ZMO1828, Nitrogen fixation protein NifX in Zymomonas mobilis

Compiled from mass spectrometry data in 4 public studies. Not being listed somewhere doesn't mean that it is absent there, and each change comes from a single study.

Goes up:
• minimal vs rich medium, anaerobic, stationary phase [Zymomonas mobilis ZM4 cells grown in minimal medium with glucose vs Zymomonas mobilis ZM4 cells grown in rich medium with glucose]: quantified only in MMG anaerobic stationary (n=3)
• ammonium-limited shift to N2 fixation (2 h) vs ammonium-replete control at 2 h [anaerobic minimal-medium cultures of Zymomonas mobilis ZM4 grown on glucose]: 5.2× (n=2)
• 6 h vs first sample during ammonium-limited shift to N2 fixation [anaerobic minimal-medium cultures of Zymomonas mobilis ZM4 grown on glucose]: 9.2× (n=3)

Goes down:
• oxygen exposure for 120 min vs anaerobic time zero [Zymomonas mobilis ZM4 cultures in minimal glucose medium]: 1.7× (n=3)
• 15 mM NH4Cl added for 120 min vs N2-fixing control without ammonium [anaerobic minimal-medium cultures of Zymomonas mobilis ZM4 grown on glucose]: 1.7× (n=2)
• 25% hydrolysate vs minimal medium [Zymomonas mobilis ZM4 cultures grown anaerobically]: 7× (n=3)
• 50% hydrolysate vs minimal medium [Zymomonas mobilis ZM4 cultures grown anaerobically]: 7.7× (n=3)
• 100% hydrolysate vs minimal medium [Zymomonas mobilis ZM4 cultures grown anaerobically]: 6.9× (n=3)